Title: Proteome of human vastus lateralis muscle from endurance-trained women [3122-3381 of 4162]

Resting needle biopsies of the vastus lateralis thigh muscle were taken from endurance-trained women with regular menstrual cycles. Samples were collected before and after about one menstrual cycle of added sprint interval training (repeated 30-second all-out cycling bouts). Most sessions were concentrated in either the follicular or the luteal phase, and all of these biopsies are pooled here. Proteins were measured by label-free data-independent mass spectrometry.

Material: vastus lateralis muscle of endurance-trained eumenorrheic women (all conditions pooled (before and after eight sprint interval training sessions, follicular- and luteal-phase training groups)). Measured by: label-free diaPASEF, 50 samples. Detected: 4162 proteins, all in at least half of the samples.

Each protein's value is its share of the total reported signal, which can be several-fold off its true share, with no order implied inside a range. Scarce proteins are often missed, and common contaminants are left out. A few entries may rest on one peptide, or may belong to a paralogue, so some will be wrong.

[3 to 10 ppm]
gene,accession,protein_name
ABCA5,Q8WWZ7,Cholesterol transporter ABCA5
ABCA8,O94911,ABC-type organic anion transporter ABCA8
ADD2,P35612,Beta-adducin
ADH1C,P00326,Alcohol dehydrogenase 1C
AFG1L,Q8WV93,AFG1-like ATPase
AGPAT5,Q9NUQ2,1-acyl-sn-glycerol-3-phosphate acyltransferase epsilon
AKAP7,Q9P0M2,A-kinase anchor protein 7 isoform gamma
ALG9,Q9H6U8,"Alpha-1,2-mannosyltransferase ALG9"
APOL1,O14791,Apolipoprotein L1
ARFIP1,P53367,Arfaptin-1
AS3MT,Q9HBK9,Arsenite methyltransferase
ASB14,A6NK59,Ankyrin repeat and SOCS box protein 14
ATE1,O95260,Arginyl-tRNA--protein transferase 1
ATG3,Q9NT62,Ubiquitin-like-conjugating enzyme ATG3
ATG5,Q9H1Y0,Autophagy protein 5
ATP1B3,P54709,Sodium/potassium-transporting ATPase subunit beta-3
ATP2B1,P20020,Plasma membrane calcium-transporting ATPase 1
B3GLCT,Q6Y288,"Beta-1,3-glucosyltransferase"
BDH2,Q9BUT1,Dehydrogenase/reductase SDR family member 6
BIN3,Q9NQY0,Bridging integrator 3
BST2,Q10589,Bone marrow stromal antigen 2
C1QB,P02746,Complement C1q subcomponent subunit B
C1S,P09871,Complement C1s subcomponent
C2,P06681,Complement C2
C6orf47,O95873,Uncharacterized protein C6orf47
CAPG,P40121,Macrophage-capping protein
CAV2,P51636,Caveolin-2
CAVIN3,Q969G5,Caveolae-associated protein 3
CCDC28B,Q9BUN5,Coiled-coil domain-containing protein 28B
CCDC6,Q16204,Coiled-coil domain-containing protein 6
CCPG1,Q9ULG6,Cell cycle progression protein 1
CD99,P14209,CD99 antigen
CDK16,Q00536,Cyclin-dependent kinase 16
CHMP1B,Q7LBR1,Charged multivesicular body protein 1b
CLINT1,Q14677,Clathrin interactor 1
COL12A1,Q99715,Collagen alpha-1(XII) chain
COMMD3,Q9UBI1,COMM domain-containing protein 3
COX11,Q9Y6N1,"Cytochrome c oxidase assembly protein COX11, mitochondrial"
CSRP2,Q16527,Cysteine and glycine-rich protein 2
CTNNBL1,Q8WYA6,Beta-catenin-like protein 1
CTNND1,O60716,Catenin delta-1
CTPS1,P17812,CTP synthase 1
CTPS2,Q9NRF8,CTP synthase 2
CTSZ,Q9UBR2,Cathepsin Z
CUEDC2,Q9H467,CUE domain-containing protein 2
DDX42,Q86XP3,ATP-dependent RNA helicase DDX42
DERA,Q9Y315,Deoxyribose-phosphate aldolase
DHTKD1,Q96HY7,2-oxoadipate dehydrogenase complex component E1
DHX29,Q7Z478,ATP-dependent RNA helicase DHX29
DIP2A,Q14689,Disco-interacting protein 2 homolog A
DLG1,Q12959,Disks large homolog 1
DMPK,Q09013,Myotonin-protein kinase
DNAAF5,Q86Y56,Dynein axonemal assembly factor 5
DNAJA1,P31689,DnaJ homolog subfamily A member 1
DNAJB1,P25685,DnaJ homolog subfamily B member 1
DNAJB12,Q9NXW2,DnaJ homolog subfamily B member 12
DNAJC2,Q99543,DnaJ homolog subfamily C member 2
DNM3,Q9UQ16,Dynamin-3
DNMBP,Q6XZF7,Dynamin-binding protein
DPH1,Q9BZG8,2-(3-amino-3-carboxypropyl)histidine synthase subunit 1
DPM1,O60762,Dolichol-phosphate mannosyltransferase subunit 1
DPP7,Q9UHL4,Dipeptidyl peptidase 2
DUSP13A,Q6B8I1,Dual specificity protein phosphatase 13A
DUSP13B,Q9UII6,Dual specificity protein phosphatase 13B
DUSP26,Q9BV47,Dual specificity protein phosphatase 26
DYRK1A,Q13627,Dual specificity tyrosine-phosphorylation-regulated kinase 1A
EFHD1,Q9BUP0,EF-hand domain-containing protein D1
EFHD2,Q96C19,EF-hand domain-containing protein D2
EIF2AK2,P19525,"Interferon-induced, double-stranded RNA-activated protein kinase"
EIPR1,Q53HC9,EARP and GARP complex-interacting protein 1
ELP3,Q9H9T3,Elongator complex protein 3
EOGT,Q5NDL2,EGF domain-specific O-linked N-acetylglucosamine transferase
EXOC2,Q96KP1,Exocyst complex component 2
EXOC4,Q96A65,Exocyst complex component 4
FAAH,O00519,Fatty-acid amide hydrolase 1
FDFT1,P37268,Squalene synthase
FEZ2,Q9UHY8,Fasciculation and elongation protein zeta-2
FOXRED1,Q96CU9,FAD-dependent oxidoreductase domain-containing protein 1
GALNT2,Q10471,Polypeptide N-acetylgalactosaminyltransferase 2
GEMIN5,Q8TEQ6,Gem-associated protein 5
GFUS,Q13630,GDP-L-fucose synthase
GGH,Q92820,Gamma-glutamyl hydrolase
GGT5,P36269,Glutathione hydrolase 5 proenzyme
GIPC1,O14908,PDZ domain-containing protein GIPC1
GLG1,Q92896,Golgi apparatus protein 1
GLIPR2,Q9H4G4,Golgi-associated plant pathogenesis-related protein 1
GLYR1,Q49A26,Cytokine-like nuclear factor N-PAC
GMFB,P60983,Glia maturation factor beta
GOLGA4,Q13439,Golgin subfamily A member 4
GOLT1B,Q9Y3E0,Vesicle transport protein GOT1B
GPX7,Q96SL4,Glutathione peroxidase 7
GRWD1,Q9BQ67,Glutamate-rich WD repeat-containing protein 1
GSTA3,Q16772,Glutathione S-transferase A3
GSTM4,Q03013,Glutathione S-transferase Mu 4
H1-3,P16402,Histone H1.3
HBM,Q6B0K9,Hemoglobin subunit mu
HBZ,P02008,Hemoglobin subunit zeta
HLCS,P50747,Biotin--protein ligase
HNRNPLL,Q8WVV9,Heterogeneous nuclear ribonucleoprotein L-like
HPR,P00739,Haptoglobin-related protein
HSBP1,O75506,Heat shock factor-binding protein 1
HYI,Q5T013,Putative hydroxypyruvate isomerase
HYPK,Q9NX55,Huntingtin-interacting protein K
ICMT,O60725,Protein-S-isoprenylcysteine O-methyltransferase
IFI16,Q16666,Gamma-interferon-inducible protein 16
IFITM3,Q01628,Interferon-induced transmembrane protein 3
IGKV1D-33/IGKV1-33,P01593,Immunoglobulin kappa variable 1D-33
IGLV3-9,A0A075B6K5,Immunoglobulin lambda variable 3-9
IGLV7-46/IGLV7-43,A0A075B6I9,Immunoglobulin lambda variable 7-46
IREB2,P48200,Iron-responsive element-binding protein 2
ISCA1,Q9BUE6,"Iron-sulfur cluster assembly 1 homolog, mitochondrial"
ITIH3,Q06033,Inter-alpha-trypsin inhibitor heavy chain H3
ITM2B,Q9Y287,Integral membrane protein 2B
ITPA,Q9BY32,Inosine triphosphate pyrophosphatase
KIF1B,O60333,Kinesin-like protein KIF1B
KIFBP,Q96EK5,KIF-binding protein
L1TD1,Q5T7N2,LINE-1 type transposase domain-containing protein 1
LHPP,Q9H008,Phospholysine phosphohistidine inorganic pyrophosphate phosphatase
LIPE,Q05469,Hormone-sensitive lipase
LRRFIP2,Q9Y608,Leucine-rich repeat flightless-interacting protein 2
LRSAM1,Q6UWE0,E3 ubiquitin-protein ligase LRSAM1
LUC7L2,Q9Y383,Putative RNA-binding protein Luc7-like 2
MAP1B,P46821,Microtubule-associated protein 1B
MIEF1,L0R8F8,Mitochondrial ribosome and complex I assembly factor AltMIEF1
MIEF2,Q96C03,Mitochondrial dynamics protein MID49
MKNK1,Q9BUB5,MAP kinase-interacting serine/threonine-protein kinase 1
MKRN2,Q9H000,E3 ubiquitin-protein ligase makorin-2
MMAA,Q8IVH4,"Methylmalonic aciduria type A protein, mitochondrial"
MMP24OS,A0A0U1RRL7,Protein MMP24OS
MOCS3,O95396,Adenylyltransferase and sulfurtransferase MOCS3
MRPL18,Q9H0U6,Large ribosomal subunit protein uL18m
MRPL53,Q96EL3,Large ribosomal subunit protein mL53
MTFMT,Q96DP5,"Methionyl-tRNA formyltransferase, mitochondrial"
MTIF3,Q9H2K0,"Translation initiation factor IF-3, mitochondrial"
MTMR1,Q13613,Phosphatidylinositol-3-phosphate phosphatase MTMR1
MTR,Q99707,Methionine synthase
MVB12B,Q9H7P6,Multivesicular body subunit 12B
MVK,Q03426,Mevalonate kinase
NAA30,Q147X3,N-alpha-acetyltransferase 30
NCLN,Q969V3,BOS complex subunit NCLN
NDUFAF1,Q9Y375,"Complex I intermediate-associated protein 30, mitochondrial"
NEDD1,Q8NHV4,Protein NEDD1
NEDD4L,Q96PU5,E3 ubiquitin-protein ligase NEDD4-like
NFATC1,O95644,"Nuclear factor of activated T-cells, cytoplasmic 1"
NFIC,P08651,Nuclear factor 1 C-type
NMD3,Q96D46,60S ribosomal export protein NMD3
NMT1,P30419,Glycylpeptide N-tetradecanoyltransferase 1
NMT2,O60551,Glycylpeptide N-tetradecanoyltransferase 2
NNMT,P40261,Nicotinamide N-methyltransferase
NOP58,Q9Y2X3,Nucleolar protein 58
NRBP1,Q9UHY1,Nuclear receptor-binding protein
NUP160,Q12769,Nuclear pore complex protein Nup160
NUP54,Q7Z3B4,Nucleoporin p54
NUP98,P52948,Nuclear pore complex protein Nup98-Nup96
OBSL1,O75147,Obscurin-like protein 1
OXNAD1,Q96HP4,Oxidoreductase NAD-binding domain-containing protein 1
PALM2AKAP2,Q9Y2D5,PALM2-AKAP2 fusion protein
PDE4D,Q08499,"3',5'-cyclic-AMP phosphodiesterase 4D"
PEA15,Q15121,Astrocytic phosphoprotein PEA-15
PFAS,O15067,Phosphoribosylformylglycinamidine synthase
PHGDH,O43175,D-3-phosphoglycerate dehydrogenase
PIP5K1A,Q99755,Phosphatidylinositol 4-phosphate 5-kinase type-1 alpha
PITPNA,Q00169,Phosphatidylinositol transfer protein alpha isoform
PKIG,Q9Y2B9,cAMP-dependent protein kinase inhibitor gamma
PLPP7,Q8NBV4,Inactive phospholipid phosphatase 7
PNPLA4,P41247,Patatin-like phospholipase domain-containing protein 4
POLDIP3,Q9BY77,Polymerase delta-interacting protein 3
POLR2C,P19387,DNA-directed RNA polymerase II subunit RPB3
PPIE,Q9UNP9,Peptidyl-prolyl cis-trans isomerase E
PPM1F,P49593,Protein phosphatase 1F
PPP1R12A,O14974,Protein phosphatase 1 regulatory subunit 12A
PPP1R14B,Q96C90,Protein phosphatase 1 regulatory subunit 14B
PPP2R3A,Q06190,Serine/threonine-protein phosphatase 2A regulatory subunit B'' subunit alpha
PRPF8,Q6P2Q9,Pre-mRNA-processing-splicing factor 8
PRTN3,P24158,Myeloblastin
PTGDS,P41222,Prostaglandin-H2 D-isomerase
PTP4A3,O75365,Protein tyrosine phosphatase type IVA 3
QNG1,Q5T6V5,Queuosine 5'-phosphate N-glycosylase/hydrolase
QRSL1,Q9H0R6,"Glutamyl-tRNA(Gln) amidotransferase subunit A, mitochondrial"
RAB13,P51153,Ras-related protein Rab-13
RAB3GAP2,Q9H2M9,Rab3 GTPase-activating protein non-catalytic subunit
RAF1,P04049,RAF proto-oncogene serine/threonine-protein kinase
RANBP3,Q9H6Z4,Ran-binding protein 3
RANBP6,O60518,Ran-binding protein 6
RANGAP1,P46060,Ran GTPase-activating protein 1
RAPGEF1,Q13905,Rap guanine nucleotide exchange factor 1
RBM4,Q9BWF3,RNA-binding protein 4
RETSAT,Q6NUM9,"All-trans-retinol 13,14-reductase"
RMND1,Q9NWS8,Required for meiotic nuclear division protein 1 homolog
RPAP3,Q9H6T3,RNA polymerase II-associated protein 3
RPF2,Q9H7B2,Ribosome production factor 2 homolog
RPTOR,Q8N122,Regulatory-associated protein of mTOR
RWDD1,Q9H446,RWD domain-containing protein 1
SAFB,Q15424,Scaffold attachment factor B1
SAMD4A,Q9UPU9,Protein Smaug homolog 1
SCAF4/SCAF8,O95104,SR-related and CTD-associated factor 4
SEC16A,O15027,Protein transport protein Sec16A
SEC61B,P60468,Protein transport protein Sec61 subunit beta
SELENOF,O60613,Selenoprotein F
SELENOI,Q9C0D9,Ethanolaminephosphotransferase 1
SENP8,Q96LD8,Sentrin-specific protease 8
SERPINA4,P29622,Kallistatin
SF3A1,Q15459,Splicing factor 3A subunit 1
SF3B6,Q9Y3B4,Splicing factor 3B subunit 6
SLAIN2,Q9P270,SLAIN motif-containing protein 2
SLC27A4,Q6P1M0,Long-chain fatty acid transport protein 4
SMAD2,Q15796,Mothers against decapentaplegic homolog 2
SMTN,P53814,Smoothelin
SMU1,Q2TAY7,WD40 repeat-containing protein SMU1
SNAPIN,O95295,SNARE-associated protein Snapin
SNCA,P37840,Alpha-synuclein
SNRPC,P09234,U1 small nuclear ribonucleoprotein C
SNRPF,P62306,Small nuclear ribonucleoprotein F
SRPK3,Q9UPE1,SRSF protein kinase 3
SRSF2,Q01130,Serine/arginine-rich splicing factor 2
STK38,Q15208,Serine/threonine-protein kinase 38
STX12,Q86Y82,Syntaxin-12
STYXL2,Q5VZP5,Serine/threonine/tyrosine-interacting-like protein 2
SULT1A1,P50225,Sulfotransferase 1A1
SUMF2,Q8NBJ7,Inactive C-alpha-formylglycine-generating enzyme 2
SUN1,O94901,SUN domain-containing protein 1
SYNE1,Q8NF91,Nesprin-1
TAOK1,Q7L7X3,Serine/threonine-protein kinase TAO1
TAOK3,Q9H2K8,Serine/threonine-protein kinase TAO3
TATDN3,Q17R31,Deoxyribonuclease TATDN3
TBCD,Q9BTW9,Tubulin-specific chaperone D
TBCEL,Q5QJ74,Tubulin-specific chaperone cofactor E-like protein
TBRG4,Q969Z0,FAST kinase domain-containing protein 4
THBS1,P07996,Thrombospondin-1
THNSL2,Q86YJ6,Threonine synthase-like 2
THOC6,Q86W42,THO complex subunit 6
TMEM186,Q96B77,Transmembrane protein 186
TMEM245,Q9H330,Transmembrane protein 245
TOR1AIP1,Q5JTV8,Torsin-1A-interacting protein 1
TOR1B,O14657,Torsin-1B
TRAPPC4,Q9Y296,Trafficking protein particle complex subunit 4
TRIO,O75962,Triple functional domain protein
TRIP12,Q14669,E3 ubiquitin-protein ligase TRIP12
TSNAX,Q99598,Translin-associated protein X
TTC38,Q5R3I4,Tetratricopeptide repeat protein 38
TXNDC12,O95881,Thioredoxin domain-containing protein 12
TXNL4A,P83876,Thioredoxin-like protein 4A
U2AF1/U2AF1L4,Q01081,Splicing factor U2AF 35 kDa subunit
U2SURP,O15042,U2 snRNP-associated SURP motif-containing protein
UBQLN2,Q9UHD9,Ubiquilin-2
UBXN4,Q92575,UBX domain-containing protein 4
UEVLD,Q8IX04,Ubiquitin-conjugating enzyme E2 variant 3
UFC1,Q9Y3C8,Ubiquitin-fold modifier-conjugating enzyme 1
UGDH,O60701,UDP-glucose 6-dehydrogenase
ULK3,Q6PHR2,Serine/threonine-protein kinase ULK3
USE1,Q9NZ43,Vesicle transport protein USE1
USP2,O75604,Ubiquitin carboxyl-terminal hydrolase 2
VPS16,Q9H269,Vacuolar protein sorting-associated protein 16 homolog
VPS26C,O14972,Vacuolar protein sorting-associated protein 26C
VPS35L,Q7Z3J2,VPS35 endosomal protein-sorting factor-like
VPS50,Q96JG6,Syndetin
WDR26,Q9H7D7,WD repeat-containing protein 26
YIF1A,O95070,Protein YIF1A
YTHDF3,Q7Z739,YTH domain-containing family protein 3
ZER1,Q7Z7L7,Protein zer-1 homolog